Title: Proteins co-purifying with emGFP-tagged RBM15 from mouse embryonic stem cell nuclear extracts

RBM15 is an RNA-binding protein that guides the METTL3/METTL14 m6A methyltransferase complex to specific RNAs, including the Xist non-coding RNA that silences one X chromosome. Male mouse embryonic stem cells carrying a doxycycline-inducible emGFP-RBM15 transgene and a doxycycline-inducible Xist transgene were given doxycycline for 24 hours. The tagged protein was captured from benzonase-treated nuclear extracts with GFP nanobodies and released by protease cleavage. Pull-downs from uninduced cells served as the control.

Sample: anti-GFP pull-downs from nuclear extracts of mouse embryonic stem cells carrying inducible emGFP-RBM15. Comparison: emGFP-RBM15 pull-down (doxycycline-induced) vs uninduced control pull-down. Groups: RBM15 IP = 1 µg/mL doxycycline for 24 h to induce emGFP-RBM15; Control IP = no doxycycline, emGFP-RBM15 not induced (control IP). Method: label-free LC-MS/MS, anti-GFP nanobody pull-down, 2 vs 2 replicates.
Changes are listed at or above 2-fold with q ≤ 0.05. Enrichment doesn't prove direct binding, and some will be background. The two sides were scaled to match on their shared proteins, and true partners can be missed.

Of 533 proteins tested, 63 were enriched.

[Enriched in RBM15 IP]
Virma (Protein virilizer homolog): 4100x, 2/2 agree, q=6e-07; Rbm15 (RNA-binding protein 15): 270x, 2/2 agree, q=1e-05; Pnn (Pinin): 38x, 2/2 agree, q=0.003; Srrm2 (Serine/arginine repetitive matrix protein 2): 33x, 2/2 agree, q=0.003; Zc3h18 (Zinc finger CCCH domain-containing protein 18): 20x, 2/2 agree, q=0.0001; Znf532 (Zinc finger protein 532): 18x, 2/2 agree, q=0.0004; Spen (Msx2-interacting protein): 18x, 2/2 agree, q=0.0009; Eftud2 (116 kDa U5 small nuclear ribonucleoprotein component): 14x, 2/2 agree, q=0.004; Magoh/Magohb (Protein mago nashi homolog): 13x, 2/2 agree, q=0.0004; Srsf7 (Serine/arginine-rich splicing factor 7): 12x, 2/2 agree, q=0.003; Rbm8a (RNA-binding protein 8A): 10x, 2/2 agree, q=0.002; Eif4a3 (Eukaryotic initiation factor 4A-III): 10x, 2/2 agree, q=0.0004; Prpf19 (Pre-mRNA-processing factor 19): 8.9x, 2/2 agree, q=0.007.
Snrpd3 (Small nuclear ribonucleoprotein Sm D3): 8.9x, 2/2 agree, q=0.004; Rps19 (Small ribosomal subunit protein eS19): 8.7x, 2/2 agree, q=0.01; Zfp597 (Zinc finger protein 597): 8.6x, 2/2 agree, q=0.01; Trim27 (Zinc finger protein RFP): 8.4x, 2/2 agree, q=0.004; Tasor2 (Protein TASOR 2): 8.1x, 2/2 agree, q=0.0003; Zmynd8 (Zinc finger, MYND-type containing 8): 8x, 2/2 agree, q=0.0004; Sf3b3 (Splicing factor 3B subunit 3): 6.9x, 2/2 agree, q=0.05; Ankrd11 (Ankyrin repeat domain-containing protein 11): 6.3x, 2/2 agree, q=0.002; Pphln1-ps1 (Periphilin-1 C-terminal domain-containing protein): 5.7x, 2/2 agree, q=0.02; Rplp2 (Large ribosomal subunit protein P2): 5.5x, 2/2 agree, q=0.0009; H1-3 (Histone H1.3): 5.4x, 2/2 agree, q=0.02; Akap17b (A-kinase anchor protein 17B): 5.4x, 2/2 agree, q=0.003; Rpl6 (Large ribosomal subunit protein eL6): 5.4x, 2/2 agree, q=0.003.
Rpl30 (Large ribosomal subunit protein eL30): 5.2x, 2/2 agree, q=0.002; Rpl36 (Large ribosomal subunit protein eL36): 4.8x, 2/2 agree, q=0.009; Rps8 (Small ribosomal subunit protein eS8): 4.7x, 2/2 agree, q=0.004; Bclaf1 (Bcl-2-associated transcription factor 1): 4.5x, 2/2 agree, q=0.002; Rpl5 (Large ribosomal subunit protein uL18): 4.5x, 2/2 agree, q=0.01; Rplp0 (Large ribosomal subunit protein uL10): 4.4x, 2/2 agree, q=0.003; Rpl27 (Large ribosomal subunit protein eL27): 4.2x, 2/2 agree, q=0.006; Dhx15 (ATP-dependent RNA helicase DHX15): 4.2x, 2/2 agree, q=0.02; Dhx9 (ATP-dependent RNA helicase A): 4.1x, 2/2 agree, q=0.02; Rpl7a (Large ribosomal subunit protein eL8): 4x, 2/2 agree, q=0.003; Rpl11 (Large ribosomal subunit protein uL5): 4x, 2/2 agree, q=0.02; Rpl12 (Large ribosomal subunit protein uL11): 4x, 2/2 agree, q=0.004; Rpl10a (Large ribosomal subunit protein uL1): 4x, 2/2 agree, q=0.003.
Thrap3 (Thyroid hormone receptor-associated protein 3): 3.9x, 2/2 agree, q=0.002; H1-5 (Histone H1.5): 3.9x, 2/2 agree, q=0.01; Tbl1x (F-box-like/WD repeat-containing protein TBL1X): 3.8x, 2/2 agree, q=0.006; Rpl3 (Large ribosomal subunit protein uL3): 3.7x, 2/2 agree, q=0.01; Rplp1 (Large ribosomal subunit protein P1): 3.6x, 2/2 agree, q=0.01; Hcfc1 (Host cell factor 1): 3.6x, 2/2 agree, q=0.03; Bclaf3 (BCLAF1 and THRAP3 family member 3): 3.5x, 2/2 agree, q=0.006; Rpl32 (Large ribosomal subunit protein eL32): 3.4x, 2/2 agree, q=0.03; H1-4 (Histone H1.4): 3.2x, 2/2 agree, q=0.02; Ncor2 (Nuclear receptor corepressor 2): 3x, 2/2 agree, q=0.02; Tbl1xr1 (F-box-like/WD repeat-containing protein TBL1XR1): 2.9x, 2/2 agree, q=0.004; Hdac3 (Histone deacetylase 3): 2.9x, 2/2 agree, q=0.02; Mybbp1a (Myb-binding protein 1A): 2.7x, 2/2 agree, q=0.03.
Hnrnpc (Heterogeneous nuclear ribonucleoproteins C1/C2): 2.6x, 2/2 agree, q=0.03; Znf687 (Zinc finger protein 687): 2.6x, 2/2 agree, q=0.02; Erh (Enhancer of rudimentary homolog): 2.3x, 2/2 agree, q=0.04; Rpl4 (Large ribosomal subunit protein uL4): 2.2x, 2/2 agree, q=0.03; Pphln1 (Periphilin-1): 2x, 2/2 agree, q=0.02.

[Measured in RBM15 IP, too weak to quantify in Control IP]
Cbll1 (E3 ubiquitin-protein ligase Hakai): 2/2 replicates; Setd1b (Histone-lysine N-methyltransferase SETD1B): 2/2 replicates; Srrm1 (Serine/arginine repetitive matrix protein 1): 2/2 replicates; Mettl3 (N(6)-adenosine-methyltransferase catalytic subunit METTL3): 2/2 replicates; Bod1 (Biorientation of chromosomes in cell division protein 1): 2/2 replicates; Mtrex (Exosome RNA helicase MTR4): 2/2 replicates.

The most enriched partner is VIRMA, the scaffold of the m6A writer complex, and METTL3 and the E3 ligase Hakai (Cbll1) were found only with the bait, along with the histone methyltransferase SETD1B. Spen (SHARP), a factor in Xist-mediated silencing, and the exon junction complex proteins Magoh, Rbm8a and Eif4a3 are also enriched. Doxycycline switched on Xist as well as the bait, so some co-purifying proteins may bind through induced Xist RNA, and the modestly enriched ribosomal proteins may be background.